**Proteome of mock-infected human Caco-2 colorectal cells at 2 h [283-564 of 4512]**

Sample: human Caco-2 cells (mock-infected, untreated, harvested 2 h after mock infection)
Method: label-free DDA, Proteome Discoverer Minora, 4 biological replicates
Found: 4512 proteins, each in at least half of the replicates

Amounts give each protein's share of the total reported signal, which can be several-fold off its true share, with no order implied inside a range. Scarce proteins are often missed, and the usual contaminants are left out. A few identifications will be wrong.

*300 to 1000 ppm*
AARS1 Alanine--tRNA ligase, cytoplasmic
ABCE1 ATP-binding cassette sub-family E member 1
ACAA2 3-ketoacyl-CoA thiolase, mitochondrial
ACAT2 Acetyl-CoA acetyltransferase, cytosolic
ACSL3 Fatty acid CoA ligase Acsl3
ACTN1 Alpha-actinin-1
ACTR3 Actin-related protein 3
ADK Adenosine kinase
AFG3L2 Mitochondrial inner membrane m-AAA protease component AFG3L2
AK2 Adenylate kinase 2, mitochondrial
ALDH7A1 Alpha-aminoadipic semialdehyde dehydrogenase
ALDOC Fructose-bisphosphate aldolase C
ANP32B Acidic leucine-rich nuclear phosphoprotein 32 family member B
ANXA11 Annexin A11
ANXA6 Annexin A6
APEX1 DNA repair nuclease/redox regulator APEX1
APRT Adenine phosphoribosyltransferase
ARCN1 Coatomer subunit delta
ARF3 ADP-ribosylation factor 3
ARF4 ADP-ribosylation factor 4
ARPC2 Actin-related protein 2/3 complex subunit 2
ATP5F1C ATP synthase F(1) complex subunit gamma, mitochondrial
ATP5PD ATP synthase peripheral stalk subunit d, mitochondrial
ATP5PO ATP synthase peripheral stalk subunit OSCP, mitochondrial
ATP6V1A V-type proton ATPase catalytic subunit A
BUB3 Mitotic checkpoint protein BUB3
CACYBP Calcyclin-binding protein
CAP1 Adenylyl cyclase-associated protein 1
CCAR1 Cell division cycle and apoptosis regulator protein 1
CDH17 Cadherin-17
CDK1 Cyclin-dependent kinase 1
CGN Cingulin
CHORDC1 Cysteine and histidine-rich domain-containing protein 1
CLUH Clustered mitochondria protein homolog
COPB1 Coatomer subunit beta
COPB2 Coatomer subunit beta'
COPG1 Coatomer subunit gamma-1
CORO1B Coronin-1B
CORO1C Coronin-1C
CPNE1 Copine-1
CSDE1 Cold shock domain-containing protein E1
CSTB Cystatin-B
CTNND1 Catenin delta-1
CTSB Cathepsin B
CTTN Src substrate cortactin
CYB5R3 NADH-cytochrome b5 reductase 3
DBI Acyl-CoA-binding protein
DDB1 DNA damage-binding protein 1
DDOST Dolichyl-diphosphooligosaccharide--protein glycosyltransferase 48 kDa subunit
DDX1 ATP-dependent RNA helicase DDX1
DDX46 Probable ATP-dependent RNA helicase DDX46
DDX6 Probable ATP-dependent RNA helicase DDX6
DHCR7 7-dehydrocholesterol reductase
DHX15 ATP-dependent RNA helicase DHX15
DIAPH1 Protein diaphanous homolog 1
DLAT Dihydrolipoyllysine-residue acetyltransferase component of pyruvate dehydrogenase complex, mitochondrial
DLD Dihydrolipoyl dehydrogenase, mitochondrial
DLST Dihydrolipoyllysine-residue succinyltransferase component of 2-oxoglutarate dehydrogenase complex, mitochondrial
DNM1L Dynamin-1-like protein
DPP4 Dipeptidyl peptidase 4
DPYSL2 Dihydropyrimidinase-related protein 2
EIF2S2 Eukaryotic translation initiation factor 2 subunit 2
EIF3C Eukaryotic translation initiation factor 3 subunit C
EIF3E Eukaryotic translation initiation factor 3 subunit E
EIF3J Eukaryotic translation initiation factor 3 subunit J
EIF3L Eukaryotic translation initiation factor 3 subunit L
EIF4A3 Eukaryotic initiation factor 4A-III
EIF4B Eukaryotic translation initiation factor 4B
EIF5 Eukaryotic translation initiation factor 5
EIF5B Eukaryotic translation initiation factor 5B
EML4 Echinoderm microtubule-associated protein-like 4
EPPK1 Epiplakin
EPRS1 Bifunctional glutamate/proline--tRNA ligase
ERO1A ERO1-like protein alpha
ERP29 Endoplasmic reticulum resident protein 29
ERP44 Endoplasmic reticulum resident protein 44
ESD S-formylglutathione hydrolase
FABP1 Fatty acid-binding protein, liver
FARSB Phenylalanine--tRNA ligase beta subunit
FBL rRNA 2'-O-methyltransferase fibrillarin
FDPS Farnesyl pyrophosphate synthase
FEN1 Flap endonuclease 1
FH Fumarate hydratase, mitochondrial
FKBP3 Peptidyl-prolyl cis-trans isomerase FKBP3
FUBP1 Far upstream element-binding protein 1
FUBP3 Far upstream element-binding protein 3
FUS RNA-binding protein FUS
G3BP1 Ras GTPase-activating protein-binding protein 1
GARS1 Glycine--tRNA ligase
GLO1 Lactoylglutathione lyase
GLS Glutaminase kidney isoform, mitochondrial
GOT1 Aspartate aminotransferase, cytoplasmic
GSS Glutathione synthetase
GSTO1 Glutathione S-transferase omega-1
GTF2I General transcription factor II-I
GTPBP4 GTP-binding protein 4
H1-0 Histone H1.0
HDGF Hepatoma-derived growth factor
HDLBP Vigilin
HKDC1 Hexokinase HKDC1
HMGB2 High mobility group protein B2
HMGCS1 Hydroxymethylglutaryl-CoA synthase, cytoplasmic
HNRNPA0 Heterogeneous nuclear ribonucleoprotein A0
HNRNPAB Heterogeneous nuclear ribonucleoprotein A/B
HNRNPH1 Heterogeneous nuclear ribonucleoprotein H
HNRNPH3 Heterogeneous nuclear ribonucleoprotein H3
HNRNPR Heterogeneous nuclear ribonucleoprotein R
HSD17B10 3-hydroxyacyl-CoA dehydrogenase type-2
HSD17B4 Peroxisomal multifunctional enzyme type 2
HSDL2 Hydroxysteroid dehydrogenase-like protein 2
IARS1 Isoleucine--tRNA ligase, cytoplasmic
IGF2BP3 Insulin-like growth factor 2 mRNA-binding protein 3
IPO7 Importin-7
KARS1 Lysine--tRNA ligase
KPNA2 Importin subunit alpha-1
LAP3 Cytosol aminopeptidase
LARS1 Leucine--tRNA ligase, cytoplasmic
LIMA1 LIM domain and actin-binding protein 1
LMAN2 Vesicular integral-membrane protein VIP36
LMNB2 Lamin-B2
LMO7 LIM domain only protein 7
LONP1 Lon protease homolog, mitochondrial
LTA4H Leukotriene A-4 hydrolase
MAP4 Microtubule-associated protein 4
MARCKS Myristoylated alanine-rich C-kinase substrate
MARS1 Methionine--tRNA ligase, cytoplasmic
MCM3 DNA replication licensing factor MCM3
MCM4 DNA replication licensing factor MCM4
MCM5 DNA replication licensing factor MCM5
MDN1 Midasin
ME1 NADP-dependent malic enzyme
MOGS Mannosyl-oligosaccharide glucosidase
MYH10 Myosin-10
MYL6 Myosin light polypeptide 6
MYO1D Unconventional myosin-Id
NACA Nascent polypeptide-associated complex subunit alpha
NAMPT Nicotinamide phosphoribosyltransferase
NARS1 Asparagine--tRNA ligase, cytoplasmic
NASP Nuclear autoantigenic sperm protein
NCAPD2 Condensin complex subunit 1
NME1 Nucleoside diphosphate kinase A
NOLC1 Nucleolar and coiled-body phosphoprotein 1
NOP2 28S rRNA (cytosine(4447)-C(5))-methyltransferase
NOP58 Nucleolar protein 58
NPEPPS Puromycin-sensitive aminopeptidase
NSUN2 RNA cytosine C(5)-methyltransferase NSUN2
NUDC Nuclear migration protein nudC
OAT Ornithine aminotransferase, mitochondrial
PAFAH1B1 Platelet-activating factor acetylhydrolase IB subunit beta
PARP1 Poly [ADP-ribose] polymerase 1
PCBP1 Poly(rC)-binding protein 1
PCK2 Phosphoenolpyruvate carboxykinase [GTP], mitochondrial
PCYOX1 Prenylcysteine oxidase 1
PDCD6IP Programmed cell death 6-interacting protein
PDHA1 Pyruvate dehydrogenase E1 component subunit alpha, somatic form, mitochondrial
PDHB Pyruvate dehydrogenase E1 component subunit beta, mitochondrial
PDLIM1 PDZ and LIM domain protein 1
PDLIM5 PDZ and LIM domain protein 5
PDZK1 Na(+)/H(+) exchange regulatory cofactor NHE-RF3
PEBP1 Phosphatidylethanolamine-binding protein 1
PFKP ATP-dependent 6-phosphofructokinase, platelet type
PGD 6-phosphogluconate dehydrogenase, decarboxylating
PKP2 Plakophilin-2
PNPO Pyridoxine-5'-phosphate oxidase
PNPT1 Polyribonucleotide nucleotidyltransferase 1, mitochondrial
POR NADPH--cytochrome P450 reductase
PPP2R1A Serine/threonine-protein phosphatase 2A 65 kDa regulatory subunit A alpha isoform
PRDX4 Peroxiredoxin-4
PRDX5 Peroxiredoxin-5, mitochondrial
PRKCSH Glucosidase 2 subunit beta
PRMT1 Protein arginine N-methyltransferase 1
PRPF19 Pre-mRNA-processing factor 19
PRPF6 Pre-mRNA-processing factor 6
PSMA1 Proteasome subunit alpha type-1
PSMA3 Proteasome subunit alpha type-3
PSMA4 Proteasome subunit alpha type-4
PSMA5 Proteasome subunit alpha type-5
PSMA6 Proteasome subunit alpha type-6
PSMA7 Proteasome subunit alpha type-7
PSMB1 Proteasome subunit beta type-1
PSMB5 Proteasome subunit beta type-5
PSMC1 26S proteasome regulatory subunit 4
PSMC2 26S proteasome regulatory subunit 7
PSMC3 26S proteasome regulatory subunit 6A
PSMC4 26S proteasome regulatory subunit 6B
PSMC5 26S proteasome regulatory subunit 8
PSMC6 26S proteasome regulatory subunit 10B
PSMD1 26S proteasome non-ATPase regulatory subunit 1
PSMD11 26S proteasome non-ATPase regulatory subunit 11
PSMD13 26S proteasome non-ATPase regulatory subunit 13
PSMD3 26S proteasome non-ATPase regulatory subunit 3
PSME1 Proteasome activator complex subunit 1
PSME2 Proteasome activator complex subunit 2
PTGES3 Prostaglandin E synthase 3
PUF60 Poly(U)-binding-splicing factor PUF60
QARS1 Glutamine--tRNA ligase
RAD23B UV excision repair protein RAD23 homolog B
RAD50 DNA repair protein RAD50
RANBP1 Ran-specific GTPase-activating protein
RANBP2 E3 SUMO-protein ligase RanBP2
RANGAP1 Ran GTPase-activating protein 1
RBM14 RNA-binding protein 14
RDX Radixin
RNH1 Ribonuclease inhibitor
RPA1 Replication protein A 70 kDa DNA-binding subunit
RPL19 Large ribosomal subunit protein eL19
RPL21 Large ribosomal subunit protein eL21
RPL22 Large ribosomal subunit protein eL22
RPL23 Large ribosomal subunit protein uL14
RPL28 Large ribosomal subunit protein eL28
RPL29 Large ribosomal subunit protein eL29
RPL30 Large ribosomal subunit protein eL30
RPL31 Large ribosomal subunit protein eL31
RPL32 Large ribosomal subunit protein eL32
RPL34 Large ribosomal subunit protein eL34
RPL35 Large ribosomal subunit protein uL29
RPL35A Large ribosomal subunit protein eL33
RPL36 Large ribosomal subunit protein eL36
RPL9 Large ribosomal subunit protein uL6
RPLP1 Large ribosomal subunit protein P1
RPS10 Small ribosomal subunit protein eS10
RPS21 Small ribosomal subunit protein eS21
RPS26 Small ribosomal subunit protein eS26
RSL1D1 Ribosomal L1 domain-containing protein 1
RTCB RNA-splicing ligase RtcB homolog
RTN4 Reticulon-4
RUVBL1 RuvB-like 1
RUVBL2 RuvB-like 2
S100A10 Protein S100-A10
SEPTIN9 Septin-9
SERBP1 SERPINE1 mRNA-binding protein 1
SF3B1 Splicing factor 3B subunit 1
SF3B2 Splicing factor 3B subunit 2
SF3B3 Splicing factor 3B subunit 3
SLC25A5 ADP/ATP translocase 2
SLC2A1 Solute carrier family 2, facilitated glucose transporter member 1
SLC2A3 Solute carrier family 2, facilitated glucose transporter member 3
SLIRP SRA stem-loop-interacting RNA-binding protein, mitochondrial
SMC1A Structural maintenance of chromosomes protein 1A
SMC2 Structural maintenance of chromosomes protein 2
SMC3 Structural maintenance of chromosomes protein 3
SMC4 Structural maintenance of chromosomes protein 4
SNRPA1 U2 small nuclear ribonucleoprotein A'
SNRPD2 Small nuclear ribonucleoprotein Sm D2
SNRPD3 Small nuclear ribonucleoprotein Sm D3
SSRP1 FACT complex subunit SSRP1
STAT1 Signal transducer and activator of transcription 1-alpha/beta
STOML2 Stomatin-like protein 2, mitochondrial
SUB1 Activated RNA polymerase II transcriptional coactivator p15
SUCLG1 Succinate--CoA ligase [ADP/GDP-forming] subunit alpha, mitochondrial
SUCLG2 Succinate--CoA ligase [GDP-forming] subunit beta, mitochondrial
SUPT16H FACT complex subunit SPT16
TAGLN Transgelin
TBCA Tubulin-specific chaperone A
TCOF1 Treacle protein
TFAM Transcription factor A, mitochondrial
TJP1 Tight junction protein 1
TMPO Lamina-associated polypeptide 2, isoform alpha
TOMM34 Mitochondrial import receptor subunit TOM34
TOMM70 Mitochondrial import receptor subunit TOM70
TOP2A DNA topoisomerase 2-alpha
TPD52L2 Tumor protein D54
TPM3 Tropomyosin alpha-3 chain
TPR Nucleoprotein TPR
TUBA4A Tubulin alpha-4A chain
UBA2 SUMO-activating enzyme subunit 2
UBE2N Ubiquitin-conjugating enzyme E2 N
UBE2V1 Ubiquitin-conjugating enzyme E2 variant 1
UGDH UDP-glucose 6-dehydrogenase
UGGT1 UDP-glucose:glycoprotein glucosyltransferase 1
UGP2 UTP--glucose-1-phosphate uridylyltransferase
UPF1 Regulator of nonsense transcripts 1
UQCRC1 Cytochrome b-c1 complex subunit 1, mitochondrial
UQCRC2 Cytochrome b-c1 complex subunit 2, mitochondrial
USP14 Ubiquitin carboxyl-terminal hydrolase 14
USP5 Ubiquitin carboxyl-terminal hydrolase 5
VAPA Vesicle-associated membrane protein-associated protein A
VARS1 Valine--tRNA ligase
VCL Vinculin
VPS35 Vacuolar protein sorting-associated protein 35
YARS1 Tyrosine--tRNA ligase, cytoplasmic
YBX1 Y-box-binding protein 1